Mtfp1 Mitochondrial fission process protein 1, Mus musculus

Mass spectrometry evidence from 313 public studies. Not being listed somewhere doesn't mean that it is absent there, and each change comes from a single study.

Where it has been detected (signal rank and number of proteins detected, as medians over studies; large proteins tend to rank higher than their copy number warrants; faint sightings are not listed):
- left ventricle | #330 of 4700 (6 studies, 210 to 1200)
- right ventricle | #460 of 4800 (4 studies, 210 to 990)
- cardiomyocytes | #350 of 1600 (4 studies, 180 to 900)
- heart | #520 of 3400 (36 studies, middle half 350 to 750)
- hepatoma cells | #840 of 8600 (1 study)
- heart infarct border zone | #500 of 2900 (1 study)
- dentate gyrus | #890 of 4700 (1 study)
- left atrium | #940 of 5300 (2 studies, 280 to 1600)
- brown adipose tissue | #930 of 4600 (9 studies, middle half 690 to 1100)
- extensor digitorum longus muscle | #790 of 3400 (2 studies, 620 to 970)
- soleus muscle | #920 of 4500 (6 studies, 530 to 1800)
- adipose tissue | #1100 of 6500 (1 study)
- skeletal muscle fibers | #500 of 1200 (2 studies, 330 to 660)
- heart left ventricle | #750 of 2500 (8 studies, middle half 520 to 1100)
- right atrium | #1200 of 5500 (2 studies, 330 to 2000)
- kidney tubules | #1400 of 6100 (2 studies, 1200 to 1700)
- quadriceps muscle | #1100 of 3100 (3 studies, 900 to 1300)
- skeletal muscle | #1200 of 3700 (10 studies, middle half 1100 to 1600)
- hepatocytes | #1500 of 4900 (2 studies, 1200 to 1800)
- gastrocnemius muscle | #1200 of 3400 (5 studies, 560 to 1500)
- sperm | #1400 of 3800 (2 studies, 1200 to 1500)
- tibialis anterior muscle | #1000 of 2000 (3 studies, 910 to 1000)
- triceps brachii muscle | #1000 of 2000 (1 study)
- stomach | #2000 of 7400 (2 studies, 1700 to 2200)
- frontal cortex | #1800 of 5400 (2 studies, 560 to 3000)
- hippocampus | #1800 of 4800 (28 studies, middle half 1500 to 2300)
- hypothalamus | #2000 of 6300 (5 studies, 1500 to 3200)
- primary neurons | #2500 of 9200 (1 study)
- retina | #1800 of 4800 (7 studies, 1100 to 2500)
- corpus callosum | #2000 of 5100 (2 studies, 1900 to 2000)
- astrocytes | #2200 of 6200 (1 study)
- liver | #2100 of 5300 (56 studies, middle half 1700 to 2900)
- cerebellum | #2300 of 6600 (5 studies, 1500 to 3600)
- cerebral cortex | #2300 of 6300 (11 studies, middle half 1600 to 2700)
- hippocampal CA pyramidal cell layer | #1800 of 3800 (1 study)
- cortex | #2100 of 5400 (2 studies, 1400 to 2800)
- kidney | #2200 of 5900 (15 studies, middle half 1900 to 2900)
- gastric epithelial cells | #2000 of 4400 (1 study)
- primary hepatocytes | #2100 of 4900 (2 studies, 1600 to 2700)
- medial prefrontal cortex | #1500 of 2400 (1 study)
- brain | #2400 of 5900 (28 studies, middle half 1600 to 3000)
- neural retina | #2400 of 6200 (2 studies, 1700 to 3200)
- mixed forebrain culture | #1900 of 3300 (1 study)
- olfactory bulb | #2000 of 3600 (3 studies, 1100 to 3300)
- small intestine epithelium | #2300 of 4900 (1 study)
- brain endothelial cells | #2900 of 7200 (1 study)
- jejunum | #3000 of 7600 (2 studies, 2600 to 3300)
- cultured hippocampal neurons | #2400 of 4400 (1 study)
- hippocampal neurons | #3200 of 7300 (2 studies, 2100 to 4200)
- striatum | #3000 of 6500 (5 studies, 1600 to 5300)
- dentate gyrus granule cell layer | #2400 of 3700 (1 study)
- prefrontal cortex | #2900 of 5600 (2 studies, 2700 to 3100)
- midbrain | #2800 of 5100 (1 study)
- ventral tegmental area | #2300 of 3200 (1 study)
- muscle | #2400 of 3500 (1 study)
- thoracic aorta | #3600 of 7900 (1 study)
- diaphragm | #3200 of 6100 (1 study)
- glomerulus | #3200 of 6100 (3 studies, 1500 to 5300)
- thalamus | #3900 of 8800 (1 study)
- intestinal epithelial cells | #3700 of 7300 (1 study)
- nucleus accumbens | #3400 of 5400 (1 study)
- colon | #4600 of 9400 (2 studies, 4400 to 4900)
- small intestine | #4000 of 6900 (1 study)
- cortical neurons | #4500 of 8600 (1 study)
- colon epithelial cells | #3800 of 6200 (2 studies, 3200 to 4500)
- glomeruli | #4800 of 9700 (1 study)
- subcutaneous adipose tissue | #4600 of 8700 (1 study)
- testis | #4500 of 8400 (1 study)
- round spermatids | #4100 of 7000 (1 study)
- spleen | #4700 of 8600 (3 studies, 4700 to 5900)
- bone marrow | #4100 of 6200 (1 study)
- intestine | #4700 of 8000 (1 study)
- Neuro-2a cells | #4400 of 7200 (2 studies, 3800 to 5100)
- colon epithelium (Mus musculus with Citrobacter rodentium) | #4200 of 6300 (1 study)
- BV-2 cells | #4500 of 7100 (2 studies, 3500 to 5500)
- subcutaneous white adipose tissue | #4500 of 7100 (2 studies, 4200 to 4800)
- hippocampal graft (Homo sapiens with Mus musculus) | #4900 of 7600 (1 study)
- dorsal root ganglion | #5400 of 8800 (2 studies, 5300 to 5500)
- ML-1 cells | #4800 of 7000 (1 study)
- forebrain | #5000 of 7600 (1 study)
- visceral adipose tissue | #5400 of 8700 (1 study)
- microglia | #5200 of 8000 (2 studies, 3900 to 6500)
- large intestine | #5000 of 7300 (1 study)
- lung | #6400 of 9400 (2 studies, 6200 to 6500)

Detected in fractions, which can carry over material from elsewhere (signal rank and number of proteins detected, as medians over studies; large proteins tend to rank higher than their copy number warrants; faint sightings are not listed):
- heart, mitochondria | #210 of 1300 (10 studies, middle half 170 to 300)
- heart, decellularized extracellular matrix | #370 of 2600 (1 study)
- heart, membranes | #540 of 3800 (2 studies, 210 to 860)
- brain, mitochondria | #420 of 1900 (1 study)
- hippocampus, synaptosomes | #650 of 3100 (5 studies, 430 to 1200)
- hippocampus, P2 membrane fraction | #680 of 2900 (1 study)
- striatum, synaptosomes | #1200 of 7800 (1 study)
- brown adipose tissue, mitochondria | #860 of 4300 (1 study)
- retina, membranes | #970 of 4200 (1 study)
- brain and spinal cord, myelin | #1100 of 4400 (1 study)
- cerebral cortex, synaptosomes | #1500 of 8100 (1 study)
- liver, cytoplasm | #1600 of 6600 (1 study)
- heart left ventricle, soluble fraction | #1500 of 5500 (1 study)

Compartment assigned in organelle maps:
- mitochondrion | liver, E14TG2a cells

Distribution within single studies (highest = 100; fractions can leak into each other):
- heart mitochondria 100, brown adipose tissue mitochondria 54, liver mitochondria 20, kidney mitochondria 5
- right ventricle 100, left ventricle 70, left atrium 39, right atrium 26
- heart 100, brain 18, stomach 10, skeletal muscle 9, down to large intestine 2
- dorsal spinal cord 100, dorsal root ganglion 14, sciatic nerve 4
- hippocampus 100, tectum 77, olfactory bulb 74, septum 72, down to cerebellum 45
- fractions of 4T1 cells: blebbisomes 100, motile vesicles 16, 2800 g pellet 11, large extracellular vesicles 2

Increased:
- activated vs naive — primary B cells from mouse lymph nodes — quantified only in Activated control (n=3)
- voluntary wheel running vs sedentary, male mice at ZT4 — biceps femoris muscle of young mice — 1.9x (n=3)
- voluntary wheel running vs sedentary, male mice at ZT16 — biceps femoris muscle of young mice — 2x (n=3)
- voluntary wheel running vs sedentary, female mice at ZT4 — biceps femoris muscle of young mice — 2.6x (n=3)
- voluntary wheel running vs sedentary, female mice at ZT16 — biceps femoris muscle of young mice — 2x (n=3)
- 4 weeks vs 1 week of age — brain of C57BL/6J mice — 4.5x (n=9)
- COX10 knockout vs wild type — gastrocnemius muscle of adult male mice — 2x (n=3)
- 4 weeks vs 1 week of age — kidney of C57BL/6J mice — 4.3x (n=10)
- NPLC0393 vs no NPLC0393, both with CCl4 — liver of male C57BL/6 mice — 1.4x (n=3)
- IMT vs vehicle, both on a high-fat diet — liver tissue of adult male C57BL/6N mice on a high-fat diet — 1.7x (n=3)
- IMT vs vehicle, both on a chow diet — ultrapure mitochondria isolated from liver of adult male C57BL/6N mice on a chow diet — 1.7x (n=3)
- IMT vs vehicle, both on a high-fat diet — ultrapure mitochondria isolated from liver of adult male C57BL/6N mice on a high-fat diet — 1.8x (n=3)
- 4 weeks vs 1 week of age — liver of C57BL/6J mice — 1.8x (n=10)
- p62 T352A knock-in vs p62 wild type, both with hepatocyte Atg7 knockout — cytoplasmic fraction of livers from 3-month-old C57BL/6 mice — 2.5x
- 24 h 2D culture of primary hepatocytes vs whole liver — primary hepatocytes isolated from liver of adult male C57BL/6NTac mice and 2D-cultured vs liver of adult male C57BL/6NTac mice — quantified only in Cultured 24 h (n=8)
- voluntary wheel running vs sedentary, female mice at ZT16 — quadriceps muscle of young mice — 1.7x (n=3)
- early diplotene vs late pachytene spermatocytes — sorted male germ cells from mouse testis — 1.8x (n=3)
- cold (5 °C) vs thermoneutral (30 °C), 3 weeks — subcutaneous white adipose tissue of male C57BL/6J mice — 5.8x (n=5)

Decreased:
- Myc knockout vs control — splenic follicular B cells from mice, sorted and activated in culture with anti-IgM and IL-4 for 24 h — quantified only in Control (n=3)
- adenine-induced chronic kidney disease vs control diet, both vehicle-treated — tibial bone marrow of adult male C57BL/6JCrl mice — 1.8x (n=5)
- FOXK1 overexpression vs empty vector, both activated with CD3/CD28 for 48 h — primary CD4+ T cells from mice transduced with a Foxk1 vector vs primary CD4+ T cells from mice transduced with an empty vector — 1.6x (n=4)
- C. rodentium-attached vs non-attached cells, wild-type infection at 6 dpi — EpCAM+ colonic epithelial cells sorted from distal colon of C57BL/6 mice — 1.5x (n=3)
- Bud23 knockout (Mck-Cre) vs Cre-negative littermate control — hearts of 26-day-old Bud23 fl/fl mice — 1.7x (n=3)
- Ssbp1 knockout vs control — ultrapure mitochondria isolated from hearts of 17-week-old mice — 1.5x (n=5)
- heterozygous Chchd10 mutant knock-in vs wild type — heart tissue of mice — 3.1x (n=4)
- Twnk knockout vs control — Percoll-purified mitochondria from hearts of mice — 1.6x (n=3)
- AAV wild-type Rbm20 vs PBS, in wild-type mice — hearts of mice — 1.4x (n=4)
- Rbm20-R636Q homozygous (DCM) vs wild type, both given PBS — hearts of mice — 1.4x (n=4)
- desmin knock-out vs wild type — left ventricular cardiac tissue of six-month-old mice — 1.5x (n=5)
- Rbm20 P635L knock-in vs wild type — NP-40 soluble fraction of left ventricles of 14-17 week old mice — 1.6x (n=6)
- Rbm20 R636Q knock-in vs wild type — NP-40 soluble fraction of left ventricles of 14-17 week old mice — 1.8x (n=6)
- Lrrc58 siRNA B vs scramble siRNA — primary hepatocytes isolated from mouse liver, cultured — 1.3x (n=5)
- DEN-induced tumor vs nontumor tissue of DEN-treated mice — mitochondria isolated from liver of adult C3H/HeJ mice — 2x (n=9)
- Apc/Smad4 intestinal cancer cachexia vs wild-type littermates, males — liver of C57BL/6N-background mice — 1.3x (n=2)
- CCl4 vs olive oil control — liver of male C57BL/6 mice — 1.3x (n=3)
- hepatocyte Tsc1 knockout vs wild type — livers of adult female mice after 24 h fasting — 1.3x (n=4)
- hepatocyte Tsc1 knockout with RagA GTP vs wild type — livers of adult female mice after 24 h fasting — 1.6x (n=4)
- advanced NASH (fibrotic) vs normal — liver of mice — 1.9x (n=8)
- liver-specific Lonp1 knockout vs wild type — liver of mice — 1.6x (n=3)
- hepatocyte-specific Atg7 knockout vs control — cytoplasmic fraction of livers from 3-month-old C57BL/6 mice — 3.4x
- hepatocyte Atg7 knockout with p62 S351A vs control — cytoplasmic fraction of livers from 3-month-old C57BL/6 mice — 2.4x
- C26 tumour-bearing cachexia vs PBS control, both vehicle-treated — liver of adult male CD2F1 mice — 1.5x (n=4)
- Pkp2 conditional knockout vs control — right ventricle of mice — 1.7x (n=5)
- chronic hypoxia vs standard chow diet (normoxia) — right ventricle of adult mice — 1.5x (n=4)
- Tmem232 knockout vs wild type — sperm from the cauda epididymis of 8-week-old male mice — 2.9x (n=3)
- NHWD870 (4 mg/kg, 3 weeks) vs untreated — testis of six-week-old male C57 mice — 1.4x (n=3)

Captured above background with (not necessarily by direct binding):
- APEX2-CDK3 proximity labeling vs control AAV — biotin-phenol proximity-labeled streptavidin pull-downs from AAV-infected primary mouse cortical neurons — quantified only in APEX2-CDK3 (n=3)
- FLAG-MTFP1 pull-down vs wild type control pull-down — anti-FLAG pull-downs from hearts of adult mice — 380x (n=4)
- FLAG-MTFP1 pull-down vs wild-type control pull-down — anti-FLAG co-immunoprecipitates from liver mitochondria of mice — quantified only in FLAG-MTFP1 IP (n=5)

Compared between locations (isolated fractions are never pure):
- isolated brain endothelial cells vs full brain tissue — Mus musculus — 5.2x lower (n=4)
- cerebellum vs frontal cortex — Mus musculus — 1.5x lower (n=8)
- dorsal spinal cord vs dorsal root ganglia — Mus musculus — 7.1x higher (n=6)
- heart vs brown adipose tissue — Mus musculus mitochondria — 2x higher (n=5)
- heart vs skeletal muscle mitochondria, fed — Mus musculus mitochondria — 3.6x higher (n=5)
- kidney vs brain — Mus musculus — 1.6x lower (n=2)
- kidney vs liver, ZT4 — Mus musculus nuclear extract — 3.1x lower (n=3)
- kidney vs liver, ZT10 — Mus musculus nuclear extract — 2.8x lower (n=3)
- left atrium vs left ventricle — heart tissue of mice — 1.8x lower (n=3)
- liver vs heart — Mus musculus mitochondria — 5x lower (n=5)
- liver vs brain — Mus musculus — 1.3x lower (n=2)
- lung vs kidney — Mus musculus — quantified only in kidney (n=3)
- right atrium vs right ventricle — heart tissue of mice — 3.9x lower (n=3)
- type IIx vs type I fibers — myosin-heavy-chain-immunolabeled, laser-microdissected skeletal muscle fibers from soleus and tibialis anterior of wild-type mice — 1.9x higher (n=13)
- type IIx vs type IIb fibers — myosin-heavy-chain-immunolabeled, laser-microdissected skeletal muscle fibers from soleus and tibialis anterior of wild-type mice — 3.2x higher (n=13)